## DNAH17 Dynein axonemal heavy chain 17 in Homo sapiens [Q9UFH2]

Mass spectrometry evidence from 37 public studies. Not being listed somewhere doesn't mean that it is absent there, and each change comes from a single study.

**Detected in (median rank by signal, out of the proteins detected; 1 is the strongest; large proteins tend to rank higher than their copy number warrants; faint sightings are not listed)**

• sperm	no. 220 of 3300 (8 studies, middle half 92 to 410)
• Caki-2 cells	no. 230 of 910 (1 study)
• germinal vesicle oocytes	no. 1600 of 6000 (1 study)
• 2-cell embryo	no. 1700 of 6100 (1 study)
• PSN1 cells	no. 2400 of 8900 (1 study)
• liver spheroids	no. 2000 of 5900 (1 study)
• iPSC-derived neural stem cells	no. 1000 of 1500 (1 study)
• temporal lobe	no. 1600 of 3800 (1 study)
• skeletal muscle	no. 2100 of 5100 (1 study)
• GP2d cells	no. 2400 of 6700 (1 study)
• thyroid	no. 1300 of 1900 (1 study)
• HEL cells	no. 2400 of 5500 (1 study)
• A549-ACE2 cells (Homo sapiens with Severe acute respiratory syndrome coronavirus 2)	no. 2800 of 6300 (1 study)
• A549-ACE2 cells	no. 2900 of 6300 (1 study)
• iPSC-derived cardiomyocytes	no. 3100 of 6000 (1 study)
• HFFF-TERT fibroblasts (Homo sapiens with human cytomegalovirus)	no. 3500 of 7300 (1 study)
• peripheral blood AML blasts	no. 3100 of 5500 (1 study)
• iPSC-derived retinal pigment epithelium	no. 3900 of 7600 (1 study)
• testis	no. 3500 of 5700 (1 study)
• KCNR cells	no. 4300 of 8700 (1 study)
• Mast97 cells	no. 4400 of 8700 (1 study)
• HFFF-TERT fibroblasts	no. 3500 of 5700 (1 study)
• SEM cells	no. 4200 of 8100 (1 study)
• N/TERT-1 keratinocytes	no. 3900 of 6900 (1 study)
• peripheral blood leukemia cells	no. 3600 of 5500 (1 study)
• head and neck squamous cell carcinoma tumor	no. 4900 of 9200 (1 study)
• MCF7 and T47D cells	no. 4400 of 7400 (1 study)
• HFFF-TERT fibroblasts (Homo sapiens with Vaccinia virus)	no. 3900 of 5800 (1 study)
• HAP1 cells	no. 4200 of 6400 (1 study)
• MAST109 cells	no. 4900 of 8700 (1 study)

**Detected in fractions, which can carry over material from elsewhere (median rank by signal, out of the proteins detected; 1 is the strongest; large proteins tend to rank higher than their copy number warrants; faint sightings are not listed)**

• MDA-MB-231 cells, mitochondria	no. 280 of 2100 (1 study)
• T47D cells, mitochondria	no. 320 of 2100 (1 study)
• MCF-12F cells, mitochondria	no. 330 of 2100 (1 study)
• SiHa cells, cytoplasm	no. 440 of 2200 (1 study)
• cerebral cortex, microvessels	no. 1500 of 6100 (1 study)

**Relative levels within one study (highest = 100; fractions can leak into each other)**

• MOLM-16 cells 100, NOMO-1 cells 59, K562 cells 28

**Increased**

• MVA infection (12 h) vs mock-infected (12 h) — PMA-differentiated human THP-1 macrophages — 1.5× (n=2)
• MVA infection with cytosine arabinoside (12 h) vs mock-infected (12 h) — PMA-differentiated human THP-1 macrophages — 1.5× (n=2)
• temozolomide for 6 days vs untreated — human U251 glioblastoma cells under continuous temozolomide treatment — 2.5× (n=5)

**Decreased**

• 12 h after enzymatic dissociation vs undissociated monolayer — human induced pluripotent stem cell-derived retinal pigment epithelium monolayers — 2.3× (n=3)